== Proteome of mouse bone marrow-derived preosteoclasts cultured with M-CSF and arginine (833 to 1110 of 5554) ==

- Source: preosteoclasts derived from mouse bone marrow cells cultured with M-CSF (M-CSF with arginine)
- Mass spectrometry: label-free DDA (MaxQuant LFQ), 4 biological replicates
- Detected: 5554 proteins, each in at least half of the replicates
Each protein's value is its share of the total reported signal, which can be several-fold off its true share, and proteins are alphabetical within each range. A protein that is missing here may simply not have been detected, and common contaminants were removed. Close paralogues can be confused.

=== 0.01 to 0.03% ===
{"Gene name": "Aacs", "Accession": "Q9D2R0", "Name": "Acetoacetyl-CoA synthetase"}
{"Gene name": "Abcc1", "Accession": "O35379", "Name": "Multidrug resistance-associated protein 1"}
{"Gene name": "Abce1", "Accession": "P61222", "Name": "ATP-binding cassette sub-family E member 1"}
{"Gene name": "Abi1", "Accession": "Q8CBW3", "Name": "Abl interactor 1"}
{"Gene name": "Acsl1", "Accession": "P41216", "Name": "Long-chain-fatty-acid--CoA ligase 1"}
{"Gene name": "Adpgk", "Accession": "Q8VDL4", "Name": "ADP-dependent glucokinase"}
{"Gene name": "Adsl", "Accession": "P54822", "Name": "Adenylosuccinate lyase"}
{"Gene name": "Adss2", "Accession": "P46664", "Name": "Adenylosuccinate synthetase isozyme 2"}
{"Gene name": "Ahcyl1", "Accession": "Q80SW1", "Name": "S-adenosylhomocysteine hydrolase-like protein 1"}
{"Gene name": "Ahsa1", "Accession": "Q8BK64", "Name": "Activator of 90 kDa heat shock protein ATPase homolog 1"}
{"Gene name": "Aif1", "Accession": "O70200", "Name": "Allograft inflammatory factor 1"}
{"Gene name": "Aifm1", "Accession": "Q9Z0X1", "Name": "Apoptosis-inducing factor 1, mitochondrial"}
{"Gene name": "Aldh3a2", "Accession": "P47740", "Name": "Aldehyde dehydrogenase family 3 member A2"}
{"Gene name": "Ampd3", "Accession": "O08739", "Name": "AMP deaminase 3"}
{"Gene name": "Ankrd44", "Accession": "B2RXR6", "Name": "Serine/threonine-protein phosphatase 6 regulatory ankyrin repeat subunit B"}
{"Gene name": "Anp32b", "Accession": "Q9EST5", "Name": "Acidic leucine-rich nuclear phosphoprotein 32 family member B"}
{"Gene name": "Apbb1ip", "Accession": "Q8R5A3", "Name": "Amyloid beta A4 precursor protein-binding family B member 1-interacting protein"}
{"Gene name": "Apeh", "Accession": "Q8R146", "Name": "Acylamino-acid-releasing enzyme"}
{"Gene name": "Apex1", "Accession": "P28352", "Name": "DNA repair nuclease/redox regulator APEX1"}
{"Gene name": "Api5", "Accession": "O35841", "Name": "Apoptosis inhibitor 5"}
{"Gene name": "Arap1", "Accession": "Q4LDD4", "Name": "Arf-GAP with Rho-GAP domain, ANK repeat and PH domain-containing protein 1"}
{"Gene name": "Arhgef2", "Accession": "Q60875", "Name": "Rho guanine nucleotide exchange factor 2"}
{"Gene name": "Arrb2", "Accession": "Q91YI4", "Name": "Beta-arrestin-2"}
{"Gene name": "Asl", "Accession": "Q91YI0", "Name": "Argininosuccinate lyase"}
{"Gene name": "Asph", "Accession": "Q8BSY0", "Name": "Aspartyl/asparaginyl beta-hydroxylase"}
{"Gene name": "Atp5f1d", "Accession": "Q9D3D9", "Name": "ATP synthase F(1) complex subunit delta, mitochondrial"}
{"Gene name": "Atp5mg", "Accession": "Q9CPQ8", "Name": "ATP synthase F(0) complex subunit g, mitochondrial"}
{"Gene name": "Atp6v0a1", "Accession": "Q9Z1G4", "Name": "V-type proton ATPase 116 kDa subunit a 1"}
{"Gene name": "Atp6v0c", "Accession": "P63082", "Name": "V-type proton ATPase 16 kDa proteolipid subunit c"}
{"Gene name": "Btk", "Accession": "P35991", "Name": "Tyrosine-protein kinase BTK"}
{"Gene name": "C1qb", "Accession": "P14106", "Name": "Complement C1q subcomponent subunit B"}
{"Gene name": "Cacybp", "Accession": "Q9CXW3", "Name": "Calcyclin-binding protein"}
{"Gene name": "Camp", "Accession": "P51437", "Name": "Cathelicidin antimicrobial peptide"}
{"Gene name": "Capns1", "Accession": "O88456", "Name": "Calpain small subunit 1"}
{"Gene name": "Caprin1", "Accession": "Q60865", "Name": "Caprin-1"}
{"Gene name": "Cars1", "Accession": "Q9ER72", "Name": "Cysteine--tRNA ligase, cytoplasmic"}
{"Gene name": "Casp1", "Accession": "P29452", "Name": "Caspase-1"}
{"Gene name": "Casp8", "Accession": "O89110", "Name": "Caspase-8"}
{"Gene name": "Cbx3", "Accession": "P23198", "Name": "Chromobox protein homolog 3"}
{"Gene name": "Cd177", "Accession": "Q8R2S8", "Name": "CD177 antigen"}
{"Gene name": "Cdc37", "Accession": "Q61081", "Name": "Hsp90 co-chaperone Cdc37"}
{"Gene name": "Clec10a", "Accession": "P49300", "Name": "C-type lectin domain family 10 member A"}
{"Gene name": "Clic4", "Accession": "Q9QYB1", "Name": "Chloride intracellular channel protein 4"}
{"Gene name": "Cmpk2", "Accession": "Q3U5Q7", "Name": "UMP-CMP kinase 2, mitochondrial"}
{"Gene name": "Cnot1", "Accession": "Q6ZQ08", "Name": "CCR4-NOT transcription complex subunit 1"}
{"Gene name": "Comt", "Accession": "O88587", "Name": "Catechol O-methyltransferase"}
{"Gene name": "Copg2", "Accession": "Q9QXK3", "Name": "Coatomer subunit gamma-2"}
{"Gene name": "Cops4", "Accession": "O88544", "Name": "COP9 signalosome complex subunit 4"}
{"Gene name": "Cpt1a", "Accession": "P97742", "Name": "Carnitine O-palmitoyltransferase 1, liver isoform"}
{"Gene name": "Creg1", "Accession": "O88668", "Name": "Protein CREG1"}
{"Gene name": "Crip1", "Accession": "P63254", "Name": "Cysteine-rich protein 1"}
{"Gene name": "Csde1", "Accession": "Q91W50", "Name": "Cold shock domain-containing protein E1"}
{"Gene name": "Csk", "Accession": "P41241", "Name": "Tyrosine-protein kinase CSK"}
{"Gene name": "Ctps2", "Accession": "P70303", "Name": "CTP synthase 2"}
{"Gene name": "Ctsh", "Accession": "P49935", "Name": "Pro-cathepsin H"}
{"Gene name": "Ctss", "Accession": "O70370", "Name": "Cathepsin S"}
{"Gene name": "Cyba", "Accession": "Q61462", "Name": "Cytochrome b-245 light chain"}
{"Gene name": "Cyc1", "Accession": "Q9D0M3", "Name": "Cytochrome c1, heme protein, mitochondrial"}
{"Gene name": "Dab2", "Accession": "P98078", "Name": "Disabled homolog 2"}
{"Gene name": "Dbnl", "Accession": "Q62418", "Name": "Drebrin-like protein"}
{"Gene name": "Dctn1", "Accession": "O08788", "Name": "Dynactin subunit 1"}
{"Gene name": "Dctn2", "Accession": "Q99KJ8", "Name": "Dynactin subunit 2"}
{"Gene name": "Ddx6", "Accession": "P54823", "Name": "Probable ATP-dependent RNA helicase DDX6"}
{"Gene name": "Dek", "Accession": "Q7TNV0", "Name": "Protein DEK"}
{"Gene name": "Dnase2", "Accession": "P56542", "Name": "Deoxyribonuclease-2-alpha"}
{"Gene name": "Dnm1l", "Accession": "Q8K1M6", "Name": "Dynamin-1-like protein"}
{"Gene name": "Dnmt1", "Accession": "P13864", "Name": "DNA (cytosine-5)-methyltransferase 1"}
{"Gene name": "Dock10", "Accession": "Q8BZN6", "Name": "Dedicator of cytokinesis protein 10"}
{"Gene name": "Dock11", "Accession": "A2AF47", "Name": "Dedicator of cytokinesis protein 11"}
{"Gene name": "Dpp7", "Accession": "Q9ET22", "Name": "Dipeptidyl peptidase 2"}
{"Gene name": "Dync1li1", "Accession": "Q8R1Q8", "Name": "Cytoplasmic dynein 1 light intermediate chain 1"}
{"Gene name": "Ear2", "Accession": "P97425", "Name": "Eosinophil cationic protein 2"}
{"Gene name": "Echs1", "Accession": "Q8BH95", "Name": "Enoyl-CoA hydratase, mitochondrial"}
{"Gene name": "Eci1", "Accession": "P42125", "Name": "Enoyl-CoA delta isomerase 1, mitochondrial"}
{"Gene name": "Eif2s2", "Accession": "Q99L45", "Name": "Eukaryotic translation initiation factor 2 subunit 2"}
{"Gene name": "Eif3m", "Accession": "Q99JX4", "Name": "Eukaryotic translation initiation factor 3 subunit M"}
{"Gene name": "Eif4g2", "Accession": "Q62448", "Name": "Eukaryotic translation initiation factor 4 gamma 2"}
{"Gene name": "Elob", "Accession": "P62869", "Name": "Elongin-B"}
{"Gene name": "Epb41", "Accession": "P48193", "Name": "Protein 4.1"}
{"Gene name": "Epb41l2", "Accession": "O70318", "Name": "Band 4.1-like protein 2"}
{"Gene name": "Eps15", "Accession": "P42567", "Name": "Epidermal growth factor receptor substrate 15"}
{"Gene name": "Erh", "Accession": "P84089", "Name": "Enhancer of rudimentary homolog"}
{"Gene name": "Erlin2", "Accession": "Q8BFZ9", "Name": "Erlin-2"}
{"Gene name": "Fabp4", "Accession": "P04117", "Name": "Fatty acid-binding protein, adipocyte"}
{"Gene name": "FAM120A", "Accession": "Q6A0A9", "Name": "Constitutive coactivator of PPAR-gamma-like protein 1"}
{"Gene name": "Fkbp2", "Accession": "P45878", "Name": "Peptidyl-prolyl cis-trans isomerase FKBP2"}
{"Gene name": "Flii", "Accession": "Q9JJ28", "Name": "Protein flightless-1 homolog"}
{"Gene name": "Flnb", "Accession": "Q80X90", "Name": "Filamin-B"}
{"Gene name": "Fnbp1", "Accession": "Q80TY0", "Name": "Formin-binding protein 1"}
{"Gene name": "Fus", "Accession": "P56959", "Name": "RNA-binding protein FUS"}
{"Gene name": "Gaa", "Accession": "P70699", "Name": "Lysosomal alpha-glucosidase"}
{"Gene name": "Galk2", "Accession": "Q68FH4", "Name": "N-acetylgalactosamine kinase"}
{"Gene name": "Gapvd1", "Accession": "Q6PAR5", "Name": "GTPase-activating protein and VPS9 domain-containing protein 1"}
{"Gene name": "Gla", "Accession": "P51569", "Name": "Alpha-galactosidase A"}
{"Gene name": "Glrx", "Accession": "Q9QUH0", "Name": "Glutaredoxin-1"}
{"Gene name": "Gmfg", "Accession": "Q9ERL7", "Name": "Glia maturation factor gamma"}
{"Gene name": "Gmip", "Accession": "Q6PGG2", "Name": "GEM-interacting protein"}
{"Gene name": "Gmps", "Accession": "Q3THK7", "Name": "GMP synthase [glutamine-hydrolyzing]"}
{"Gene name": "Gna13", "Accession": "P27601", "Name": "Guanine nucleotide-binding protein subunit alpha-13"}
{"Gene name": "Gng2", "Accession": "P63213", "Name": "Guanine nucleotide-binding protein G(I)/G(S)/G(O) subunit gamma-2"}
{"Gene name": "Gpd1l", "Accession": "Q3ULJ0", "Name": "Glycerol-3-phosphate dehydrogenase 1-like protein"}
{"Gene name": "Gpx1", "Accession": "P11352", "Name": "Glutathione peroxidase 1"}
{"Gene name": "Grk2", "Accession": "Q99MK8", "Name": "Beta-adrenergic receptor kinase 1"}
{"Gene name": "Grpel1", "Accession": "Q99LP6", "Name": "GrpE protein homolog 1, mitochondrial"}
{"Gene name": "Gsdmd", "Accession": "Q9D8T2", "Name": "Gasdermin-D"}
{"Gene name": "Hcfc1", "Accession": "Q61191", "Name": "Host cell factor 1"}
{"Gene name": "Hdac1", "Accession": "O09106", "Name": "Histone deacetylase 1"}
{"Gene name": "Hdgf", "Accession": "P51859", "Name": "Hepatoma-derived growth factor"}
{"Gene name": "Hdlbp", "Accession": "Q8VDJ3", "Name": "Vigilin"}
{"Gene name": "Hip1", "Accession": "Q8VD75", "Name": "Huntingtin-interacting protein 1"}
{"Gene name": "Hmgcl", "Accession": "P38060", "Name": "Hydroxymethylglutaryl-CoA lyase, mitochondrial"}
{"Gene name": "Hpgds", "Accession": "Q9JHF7", "Name": "Hematopoietic prostaglandin D synthase"}
{"Gene name": "Iars2", "Accession": "Q8BIJ6", "Name": "Isoleucine--tRNA ligase, mitochondrial"}
{"Gene name": "Ifi30", "Accession": "Q9ESY9", "Name": "Gamma-interferon-inducible lysosomal thiol reductase"}
{"Gene name": "Ifi47", "Accession": "Q61635", "Name": "GTP-binding protein"}
{"Gene name": "Ifit3", "Accession": "Q64345", "Name": "Interferon-induced protein with tetratricopeptide repeats 3"}
{"Gene name": "Ilf2", "Accession": "Q9CXY6", "Name": "Interleukin enhancer-binding factor 2"}
{"Gene name": "Ilf3", "Accession": "Q9Z1X4", "Name": "Interleukin enhancer-binding factor 3"}
{"Gene name": "Impdh2", "Accession": "P24547", "Name": "Inosine-5'-monophosphate dehydrogenase 2"}
{"Gene name": "Ipo7", "Accession": "Q9EPL8", "Name": "Importin-7"}
{"Gene name": "Ipo9", "Accession": "Q91YE6", "Name": "Importin-9"}
{"Gene name": "Irgm1", "Accession": "Q60766", "Name": "Immunity-related GTPase family M protein 1"}
{"Gene name": "Isyna1", "Accession": "Q9JHU9", "Name": "Inositol-3-phosphate synthase 1"}
{"Gene name": "Itgb1", "Accession": "P09055", "Name": "Integrin beta-1"}
{"Gene name": "Itgb5", "Accession": "O70309", "Name": "Integrin beta-5"}
{"Gene name": "Ivd", "Accession": "Q9JHI5", "Name": "Isovaleryl-CoA dehydrogenase, mitochondrial"}
{"Gene name": "Khsrp", "Accession": "Q3U0V1", "Name": "Far upstream element-binding protein 2"}
{"Gene name": "Lamp1", "Accession": "P11438", "Name": "Lysosome-associated membrane glycoprotein 1"}
{"Gene name": "Lbr", "Accession": "Q3U9G9", "Name": "Delta(14)-sterol reductase LBR"}
{"Gene name": "Ldhb", "Accession": "P16125", "Name": "L-lactate dehydrogenase B chain"}
{"Gene name": "Lgmn", "Accession": "O89017", "Name": "Legumain"}
{"Gene name": "Lmnb2", "Accession": "P21619", "Name": "Lamin-B2"}
{"Gene name": "Lonp1", "Accession": "Q8CGK3", "Name": "Lon protease homolog, mitochondrial"}
{"Gene name": "Lrpap1", "Accession": "P55302", "Name": "Alpha-2-macroglobulin receptor-associated protein"}
{"Gene name": "Lrrc47", "Accession": "Q505F5", "Name": "Leucine-rich repeat-containing protein 47"}
{"Gene name": "Man2b2", "Accession": "O54782", "Name": "Epididymis-specific alpha-mannosidase"}
{"Gene name": "Map1s", "Accession": "Q8C052", "Name": "Microtubule-associated protein 1S"}
{"Gene name": "Map2k1", "Accession": "P31938", "Name": "Dual specificity mitogen-activated protein kinase kinase 1"}
{"Gene name": "Mapk1", "Accession": "P63085", "Name": "Mitogen-activated protein kinase 1"}
{"Gene name": "Mapre1", "Accession": "Q61166", "Name": "Microtubule-associated protein RP/EB family member 1"}
{"Gene name": "Matr3", "Accession": "Q8K310", "Name": "Matrin-3"}
{"Gene name": "Mcm2", "Accession": "P97310", "Name": "DNA replication licensing factor MCM2"}
{"Gene name": "Mcm3", "Accession": "P25206", "Name": "DNA replication licensing factor MCM3"}
{"Gene name": "Mcm5", "Accession": "P49718", "Name": "DNA replication licensing factor MCM5"}
{"Gene name": "Mcm6", "Accession": "P97311", "Name": "DNA replication licensing factor MCM6"}
{"Gene name": "Mgst1", "Accession": "Q91VS7", "Name": "Microsomal glutathione S-transferase 1"}
{"Gene name": "Mta2", "Accession": "Q9R190", "Name": "Metastasis-associated protein MTA2"}
{"Gene name": "Mtch2", "Accession": "Q791V5", "Name": "Mitochondrial carrier homolog 2"}
{"Gene name": "Mtpn", "Accession": "P62774", "Name": "Myotrophin"}
{"Gene name": "Myo18a", "Accession": "Q9JMH9", "Name": "Unconventional myosin-XVIIIa"}
{"Gene name": "Myo9b", "Accession": "Q9QY06", "Name": "Unconventional myosin-IXb"}
{"Gene name": "Nagk", "Accession": "Q9QZ08", "Name": "N-acetyl-D-glucosamine kinase"}
{"Gene name": "Nap1l4", "Accession": "Q78ZA7", "Name": "Nucleosome assembly protein 1-like 4"}
{"Gene name": "Napa", "Accession": "Q9DB05", "Name": "Alpha-soluble NSF attachment protein"}
{"Gene name": "Naxe", "Accession": "Q8K4Z3", "Name": "NAD(P)H-hydrate epimerase"}
{"Gene name": "Ncf4", "Accession": "P97369", "Name": "Neutrophil cytosol factor 4"}
{"Gene name": "Ndufa4", "Accession": "Q62425", "Name": "Cytochrome c oxidase subunit NDUFA4"}
{"Gene name": "Ndufa9", "Accession": "Q9DC69", "Name": "NADH dehydrogenase [ubiquinone] 1 alpha subcomplex subunit 9, mitochondrial"}
{"Gene name": "Ndufs2", "Accession": "Q91WD5", "Name": "NADH dehydrogenase [ubiquinone] iron-sulfur protein 2, mitochondrial"}
{"Gene name": "Nme1", "Accession": "P15532", "Name": "Nucleoside diphosphate kinase A"}
{"Gene name": "Nrdc", "Accession": "Q8BHG1", "Name": "Nardilysin"}
{"Gene name": "Nsun2", "Accession": "Q1HFZ0", "Name": "RNA cytosine C(5)-methyltransferase NSUN2"}
{"Gene name": "Nudc", "Accession": "O35685", "Name": "Nuclear migration protein nudC"}
{"Gene name": "Nup205", "Accession": "B9EJ54", "Name": "Nucleoporin 205"}
{"Gene name": "Nup210", "Accession": "Q9QY81", "Name": "Nuclear pore membrane glycoprotein 210"}
{"Gene name": "Nup93", "Accession": "Q8BJ71", "Name": "Nuclear pore complex protein Nup93"}
{"Gene name": "Opa1", "Accession": "P58281", "Name": "Dynamin-like GTPase OPA1, mitochondrial"}
{"Gene name": "P2rx4", "Accession": "Q9JJX6", "Name": "P2X purinoceptor 4"}
{"Gene name": "Pacsin2", "Accession": "Q9WVE8", "Name": "Protein kinase C and casein kinase substrate in neurons protein 2"}
{"Gene name": "Pafah1b1", "Accession": "P63005", "Name": "Platelet-activating factor acetylhydrolase IB subunit beta"}
{"Gene name": "Paics", "Accession": "Q9DCL9", "Name": "Bifunctional phosphoribosylaminoimidazole carboxylase/phosphoribosylaminoimidazole succinocarboxamide synthetase"}
{"Gene name": "Parp14", "Accession": "Q2EMV9", "Name": "Protein mono-ADP-ribosyltransferase PARP14"}
{"Gene name": "Pcbp1", "Accession": "P60335", "Name": "Poly(rC)-binding protein 1"}
{"Gene name": "Pdhb", "Accession": "Q9D051", "Name": "Pyruvate dehydrogenase E1 component subunit beta, mitochondrial"}
{"Gene name": "Pds5a", "Accession": "Q6A026", "Name": "Sister chromatid cohesion protein PDS5 homolog A"}
{"Gene name": "Pfkl", "Accession": "P12382", "Name": "ATP-dependent 6-phosphofructokinase, liver type"}
{"Gene name": "Picalm", "Accession": "Q7M6Y3", "Name": "Phosphatidylinositol-binding clathrin assembly protein"}
{"Gene name": "Plaa", "Accession": "P27612", "Name": "Phospholipase A-2-activating protein"}
{"Gene name": "Plbd2", "Accession": "Q3TCN2", "Name": "Putative phospholipase B-like 2"}
{"Gene name": "Pld3", "Accession": "O35405", "Name": "5'-3' exonuclease PLD3"}
{"Gene name": "Plek", "Accession": "Q9JHK5", "Name": "Pleckstrin"}
{"Gene name": "Plekho2", "Accession": "Q8K124", "Name": "Pleckstrin homology domain-containing family O member 2"}
{"Gene name": "Pmm2", "Accession": "Q9Z2M7", "Name": "Phosphomannomutase 2"}
{"Gene name": "Pnkp", "Accession": "Q9JLV6", "Name": "Bifunctional polynucleotide phosphatase/kinase"}
{"Gene name": "Polr2a", "Accession": "P08775", "Name": "DNA-directed RNA polymerase II subunit RPB1"}
{"Gene name": "Ppa1", "Accession": "Q9D819", "Name": "Inorganic pyrophosphatase"}
{"Gene name": "Ppid", "Accession": "Q9CR16", "Name": "Peptidyl-prolyl cis-trans isomerase D"}
{"Gene name": "Ppp1r7", "Accession": "Q3UM45", "Name": "Protein phosphatase 1 regulatory subunit 7"}
{"Gene name": "Ppt1", "Accession": "O88531", "Name": "Palmitoyl-protein thioesterase 1"}
{"Gene name": "Prex1", "Accession": "Q69ZK0", "Name": "Phosphatidylinositol 3,4,5-trisphosphate-dependent Rac exchanger 1 protein"}
{"Gene name": "Prss34", "Accession": "Q80UR4", "Name": "Mast cell protease-11"}
{"Gene name": "Psmb10", "Accession": "O35955", "Name": "Proteasome subunit beta type-10"}
{"Gene name": "Psmb6", "Accession": "Q60692", "Name": "Proteasome subunit beta type-6"}
{"Gene name": "Psmb9", "Accession": "P28076", "Name": "Proteasome subunit beta type-9"}
{"Gene name": "Psmd14", "Accession": "O35593", "Name": "26S proteasome non-ATPase regulatory subunit 14"}
{"Gene name": "Psmd7", "Accession": "P26516", "Name": "26S proteasome non-ATPase regulatory subunit 7"}
{"Gene name": "Ptk2b", "Accession": "Q9QVP9", "Name": "Protein-tyrosine kinase 2-beta"}
{"Gene name": "Ptpn1", "Accession": "P35821", "Name": "Tyrosine-protein phosphatase non-receptor type 1"}
{"Gene name": "Q91V76", "Accession": "Q91V76", "Name": "Ester hydrolase C11orf54 homolog"}
{"Gene name": "Rab1b", "Accession": "Q9D1G1", "Name": "Ras-related protein Rab-1B"}
{"Gene name": "Rab2a", "Accession": "P53994", "Name": "Ras-related protein Rab-2A"}
{"Gene name": "Rab32", "Accession": "Q9CZE3", "Name": "Ras-related protein Rab-32"}
{"Gene name": "Raly", "Accession": "Q64012", "Name": "RNA-binding protein Raly"}
{"Gene name": "Ranbp1", "Accession": "P34022", "Name": "Ran-specific GTPase-activating protein"}
{"Gene name": "Ranbp2", "Accession": "Q9ERU9", "Name": "E3 SUMO-protein ligase RanBP2"}
{"Gene name": "Rangap1", "Accession": "P46061", "Name": "Ran GTPase-activating protein 1"}
{"Gene name": "Rap2c", "Accession": "Q8BU31", "Name": "Ras-related protein Rap-2c"}
{"Gene name": "Rasa4", "Accession": "Q6PFQ7", "Name": "Ras GTPase-activating protein 4"}
{"Gene name": "Rbbp4", "Accession": "Q60972", "Name": "Histone-binding protein RBBP4"}
{"Gene name": "Renbp", "Accession": "P82343", "Name": "N-acylglucosamine 2-epimerase"}
{"Gene name": "Ripk1", "Accession": "Q60855", "Name": "Receptor-interacting serine/threonine-protein kinase 1"}
{"Gene name": "Rpl30", "Accession": "P62889", "Name": "Large ribosomal subunit protein eL30"}
{"Gene name": "Rpl34", "Accession": "Q9D1R9", "Name": "Large ribosomal subunit protein eL34"}
{"Gene name": "Rps10", "Accession": "P63325", "Name": "Small ribosomal subunit protein eS10"}
{"Gene name": "Rps21", "Accession": "Q9CQR2", "Name": "Small ribosomal subunit protein eS21"}
{"Gene name": "Rps26", "Accession": "P62855", "Name": "Small ribosomal subunit protein eS26"}
{"Gene name": "Rps28", "Accession": "P62858", "Name": "Small ribosomal subunit protein eS28"}
{"Gene name": "Rraga/Rragb", "Accession": "Q80X95", "Name": "Ras-related GTP-binding protein A"}
{"Gene name": "Rtn4", "Accession": "Q99P72", "Name": "Reticulon-4"}
{"Gene name": "S100a10", "Accession": "P08207", "Name": "Protein S100-A10"}
{"Gene name": "S100a11", "Accession": "P50543", "Name": "Protein S100-A11"}
{"Gene name": "S100a13", "Accession": "P97352", "Name": "Protein S100-A13"}
{"Gene name": "Sec24b", "Accession": "Q80ZX0", "Name": "SEC24 homolog B, COPII coat complex component"}
{"Gene name": "Sec24c", "Accession": "G3X972", "Name": "SEC24 homolog C, COPII coat complex component"}
{"Gene name": "Septin7", "Accession": "O55131", "Name": "Septin-7"}
{"Gene name": "Sf3b2", "Accession": "Q3UJB0", "Name": "Splicing factor 3B subunit 2"}
{"Gene name": "Sfxn1", "Accession": "Q99JR1", "Name": "Sideroflexin-1"}
{"Gene name": "Sfxn3", "Accession": "Q91V61", "Name": "Sideroflexin-3"}
{"Gene name": "Skap2", "Accession": "Q3UND0", "Name": "Src kinase-associated phosphoprotein 2"}
{"Gene name": "Slc25a1", "Accession": "Q8JZU2", "Name": "Tricarboxylate transport protein, mitochondrial"}
{"Gene name": "Slc25a10", "Accession": "Q9QZD8", "Name": "Mitochondrial dicarboxylate carrier"}
{"Gene name": "Slc25a4", "Accession": "P48962", "Name": "ADP/ATP translocase 1"}
{"Gene name": "Slfn5", "Accession": "Q8CBA2", "Name": "Schlafen family member 5"}
{"Gene name": "Smarcc2", "Accession": "Q6PDG5", "Name": "SWI/SNF complex subunit SMARCC2"}
{"Gene name": "Smchd1", "Accession": "Q6P5D8", "Name": "Structural maintenance of chromosomes flexible hinge domain-containing protein 1"}
{"Gene name": "Smpdl3a", "Accession": "P70158", "Name": "Cyclic GMP-AMP phosphodiesterase SMPDL3A"}
{"Gene name": "Snrnp70", "Accession": "Q62376", "Name": "U1 small nuclear ribonucleoprotein 70 kDa"}
{"Gene name": "Snrpd1", "Accession": "P62315", "Name": "Small nuclear ribonucleoprotein Sm D1"}
{"Gene name": "Snrpd2", "Accession": "P62317", "Name": "Small nuclear ribonucleoprotein Sm D2"}
{"Gene name": "Snx1", "Accession": "Q9WV80", "Name": "Sorting nexin-1"}
{"Gene name": "Snx3", "Accession": "O70492", "Name": "Sorting nexin-3"}
{"Gene name": "Sord", "Accession": "Q64442", "Name": "Sorbitol dehydrogenase"}
{"Gene name": "Srm", "Accession": "Q64674", "Name": "Spermidine synthase"}
{"Gene name": "Srp72", "Accession": "F8VQC1", "Name": "Signal recognition particle subunit SRP72"}
{"Gene name": "Srsf2", "Accession": "Q62093", "Name": "Serine/arginine-rich splicing factor 2"}
{"Gene name": "Ssr4", "Accession": "Q62186", "Name": "Translocon-associated protein subunit delta"}
{"Gene name": "Stat3", "Accession": "P42227", "Name": "Signal transducer and activator of transcription 3"}
{"Gene name": "Stmn1", "Accession": "P54227", "Name": "Stathmin"}
{"Gene name": "Sub1", "Accession": "P11031", "Name": "Activated RNA polymerase II transcriptional coactivator p15"}
{"Gene name": "Suclg2", "Accession": "Q9Z2I8", "Name": "Succinate--CoA ligase [GDP-forming] subunit beta, mitochondrial"}
{"Gene name": "Sugt1", "Accession": "Q9CX34", "Name": "Protein SGT1 homolog"}
{"Gene name": "Sun2", "Accession": "Q8BJS4", "Name": "SUN domain-containing protein 2"}
{"Gene name": "Surf4", "Accession": "Q64310", "Name": "Surfeit locus protein 4"}
{"Gene name": "Tars1", "Accession": "Q9D0R2", "Name": "Threonine--tRNA ligase 1, cytoplasmic"}
{"Gene name": "Tlr2", "Accession": "Q9QUN7", "Name": "Toll-like receptor 2"}
{"Gene name": "Tlr7", "Accession": "P58681", "Name": "Toll-like receptor 7"}
{"Gene name": "Tmod3", "Accession": "Q9JHJ0", "Name": "Tropomodulin-3"}
{"Gene name": "Tmpo", "Accession": "Q61033", "Name": "Lamina-associated polypeptide 2, isoforms alpha/zeta"}
{"Gene name": "Tmsb10", "Accession": "Q6ZWY8", "Name": "Thymosin beta-10"}
{"Gene name": "Tmx3", "Accession": "Q8BXZ1", "Name": "Protein disulfide-isomerase TMX3"}
{"Gene name": "Tnpo1", "Accession": "Q8BFY9", "Name": "Transportin-1"}
{"Gene name": "Top1", "Accession": "Q04750", "Name": "DNA topoisomerase 1"}
{"Gene name": "Tpd52", "Accession": "Q62393", "Name": "Tumor protein D52"}
{"Gene name": "Trap1", "Accession": "Q9CQN1", "Name": "Heat shock protein 75 kDa, mitochondrial"}
{"Gene name": "Tuba4a", "Accession": "P68368", "Name": "Tubulin alpha-4A chain"}
{"Gene name": "Tubb2a", "Accession": "Q7TMM9", "Name": "Tubulin beta-2A chain"}
{"Gene name": "Txnl1", "Accession": "Q8CDN6", "Name": "Thioredoxin-like protein 1"}
{"Gene name": "U2af2", "Accession": "P26369", "Name": "Splicing factor U2AF 65 kDa subunit"}
{"Gene name": "Uba2", "Accession": "Q9Z1F9", "Name": "SUMO-activating enzyme subunit 2"}
{"Gene name": "Uba6", "Accession": "Q8C7R4", "Name": "Ubiquitin-like modifier-activating enzyme 6"}
{"Gene name": "Umps", "Accession": "P13439", "Name": "Uridine 5'-monophosphate synthase"}
{"Gene name": "Unc93b1", "Accession": "Q8VCW4", "Name": "Protein unc-93 homolog B1"}
{"Gene name": "Uso1", "Accession": "Q9Z1Z0", "Name": "General vesicular transport factor p115"}
{"Gene name": "Usp7", "Accession": "Q6A4J8", "Name": "Ubiquitin carboxyl-terminal hydrolase 7"}
{"Gene name": "Vac14", "Accession": "Q80WQ2", "Name": "Protein VAC14 homolog"}
{"Gene name": "Wdfy4", "Accession": "E9Q2M9", "Name": "WD repeat- and FYVE domain-containing protein 4"}
{"Gene name": "Xpnpep1", "Accession": "Q6P1B1", "Name": "Xaa-Pro aminopeptidase 1"}
{"Gene name": "Ywhab", "Accession": "Q9CQV8", "Name": "14-3-3 protein beta/alpha"}